== Ppp1r3a Protein phosphatase 1 regulatory subunit 3A in Mus musculus ==

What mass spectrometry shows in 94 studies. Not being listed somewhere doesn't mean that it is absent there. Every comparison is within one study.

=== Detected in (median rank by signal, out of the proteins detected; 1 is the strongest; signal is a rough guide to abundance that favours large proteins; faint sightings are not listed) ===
• diaphragm [#240 of 6100 (1 study)]
• muscle [#210 of 3500 (3 studies, 200 to 700)]
• rectus femoris muscle [#190 of 2700 (1 study)]
• extensor digitorum longus muscle [#360 of 3400 (2 studies, 170 to 540)]
• flexor digitorum brevis muscle [#290 of 1700 (1 study)]
• triceps brachii muscle [#390 of 2000 (1 study)]
• skeletal muscle [#510 of 3200 (17 studies, middle half 250 to 630)]
• gastrocnemius muscle [#480 of 2700 (7 studies, 250 to 720)]
• right ventricle [#770 of 4900 (3 studies, 640 to 1100)]
• muscle-tendon junction [#720 of 3400 (1 study)]
• quadriceps muscle [#740 of 3100 (3 studies, 140 to 770)]
• soleus muscle [#870 of 4200 (7 studies, 310 to 1000)]
• tibialis anterior muscle [#600 of 1900 (4 studies, 400 to 750)]
• heart [#910 of 3800 (30 studies, middle half 650 to 1300)]
• heart left ventricle [#830 of 3200 (6 studies, 370 to 1200)]
• left ventricle [#1000 of 4700 (6 studies, 630 to 1300)]
• left atrium [#1200 of 5300 (2 studies, 680 to 1700)]
• right atrium [#1300 of 5500 (2 studies, 780 to 1800)]
• skeletal muscle fibers [#780 of 1600 (2 studies, 470 to 1100)]
• heart infarct border zone [#1200 of 2900 (1 study)]
• cardiomyocytes [#1800 of 5800 (2 studies, 350 to 3300)]
• cortical GFP-negative cells [#1800 of 4700 (1 study)]
• brown adipose tissue [#2300 of 5200 (2 studies, 2000 to 2500)]
• tendon [#2300 of 3600 (1 study)]

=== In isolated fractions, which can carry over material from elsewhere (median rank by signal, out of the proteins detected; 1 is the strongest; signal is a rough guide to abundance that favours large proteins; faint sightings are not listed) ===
• skeletal muscle, integral membranes [#48 of 1100 (1 study)]
• gastrocnemius muscle, soluble fraction [#100 of 4300 (1 study)]
• triceps brachii muscle, soluble fraction [#55 of 720 (1 study)]
• skeletal muscle, cytosol [#120 of 1500 (1 study)]
• heart, membranes [#390 of 4900 (1 study)]
• skeletal muscle, soluble fraction [#460 of 3100 (1 study)]
• skeletal muscle, myofibrillar fraction [#300 of 1100 (1 study)]
• heart left ventricle, soluble fraction [#710 of 3800 (1 study)]

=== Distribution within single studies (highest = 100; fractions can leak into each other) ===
• skeletal muscle 100, heart 17

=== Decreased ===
• COX10 knockout vs wild type [gastrocnemius muscle of adult male mice]: 1.7× (n=3)
• Bud23 knockout (Mck-Cre) vs Cre-negative littermate control [hearts of 26-day-old Bud23 fl/fl mice]: 1.6× (n=3)
• heterozygous Chchd10 mutant knock-in vs wild type [heart tissue of mice]: 1.9× (n=4)
• cardiac-specific Cox10 knockout vs wild type [heart of young mice]: 1.6× (n=5)
• Barth syndrome model vs wild type, both given solvent [heart tissue of mice]: 1.9× (n=3)
• Rbm20-R636Q homozygous (DCM) vs wild type, both given PBS [hearts of mice]: 1.3× (n=4)
• desmin knock-out vs wild type [left ventricular cardiac tissue of six-month-old mice]: 1.6× (n=5)
• Rbm20 P635L knock-in vs wild type [NP-40 soluble fraction of left ventricles of 14-17 week old mice]: 1.4× (n=6)
• Rbm20 R636Q knock-in vs wild type [NP-40 soluble fraction of left ventricles of 14-17 week old mice]: 1.4× (n=6)
• Pkp2 conditional knockout vs control [right ventricle of mice]: 1.7× (n=5)
• p300/CBP double knockout (day 5) vs wild type [tibialis anterior skeletal muscle of adult mice]: 1.4× (n=3)

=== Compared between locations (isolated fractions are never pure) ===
• GFP-positive interneurons vs GFP-negative cells, both sham [Mus musculus]: 2.8× lower (n=6)
• right atrium vs right ventricle [heart tissue of mice]: 1.6× lower (n=3)
• type IIx vs type I fibers [myosin-heavy-chain-immunolabeled, laser-microdissected skeletal muscle fibers from soleus and tibialis anterior of wild-type mice]: 7× higher (n=13)
• tendon vs central muscle [soleus muscle of mice, dissected into parts]: 5× lower (n=4)
• tendon vs muscle-tendon junction [soleus muscle of mice, dissected into parts]: 4.9× lower (n=4)

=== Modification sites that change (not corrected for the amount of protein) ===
• S40 phosphorylation (Q99MR9): enalapril and metoprolol vs saline, in sham-operated mice [left ventricle tissue of adult mice]: 3.4× higher (n=6)
• S51 phosphorylation (Q99MR9): compound 258 (30 min) vs vehicle (30 min) [muscle bundles of mice]: 14× higher (n=5)
• S67 phosphorylation (Q99MR9): compound 258 (2 h) vs vehicle (2 h) [muscle bundles of mice]: 19× higher (n=5)